# NUDT5-associated proteins in human HEK293T cells: anti-FLAG pull-down of tagged NUDT5 versus a GFP control

NUDT5 is an ADP-ribose pyrophosphatase. The study links it to nucleotide balance: it binds and restrains PPAT, the rate-limiting first enzyme of de novo purine synthesis, which spares phosphoribosyl pyrophosphate (PRPP) for pyrimidine synthesis. To find its partners, FLAG-tagged NUDT5 was expressed in HEK293T cells and immunoprecipitated with anti-FLAG antibody. The comparison is with pull-downs of FLAG-tagged GFP, which capture proteins that bind the beads, antibody or tag non-specifically.

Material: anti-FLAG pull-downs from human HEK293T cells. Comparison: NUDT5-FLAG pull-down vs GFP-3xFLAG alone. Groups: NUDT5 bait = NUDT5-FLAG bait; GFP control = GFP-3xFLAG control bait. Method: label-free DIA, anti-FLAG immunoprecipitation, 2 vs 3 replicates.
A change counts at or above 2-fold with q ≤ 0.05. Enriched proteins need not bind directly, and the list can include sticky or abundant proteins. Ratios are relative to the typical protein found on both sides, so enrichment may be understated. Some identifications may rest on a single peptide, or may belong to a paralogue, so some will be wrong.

Of 5866 proteins compared, 8 were enriched.

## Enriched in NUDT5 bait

| symbol | name | factor | consistent replicates |
| --- | --- | --- | --- |
| NUDT5 | ADP-sugar pyrophosphatase | 120x | 2/2 |
| SKA1 | SKA complex subunit 1 | 38x | 2/2 |
| SKA3 | Spindle and kinetochore-associated protein 3 | 24x | 2/2 |
| MAD2L1BP | MAD2L1-binding protein | 19x | 2/2 |
| MAD2L1 | Mitotic spindle assembly checkpoint protein MAD2A | 18x | 2/2 |
| SKA2 | Spindle and kinetochore-associated protein 2 | 13x | 2/2 |
| TUBB2B | Tubulin beta-2B chain | 7.1x | 2/2 |
| PPAT | Amidophosphoribosyltransferase | 3.7x | 2/2 |

PPAT co-purifies with NUDT5, matching the regulatory interaction the study describes. Other enriched proteins include a mitotic and microtubule-associated group: all three subunits of the spindle and kinetochore-associated (SKA) complex, the checkpoint protein MAD2L1 with its binding partner MAD2L1BP, and tubulin beta-2B. Because the bait was overexpressed and co-immunoprecipitation cannot tell direct from bridged contacts, some of these may bind NUDT5 indirectly.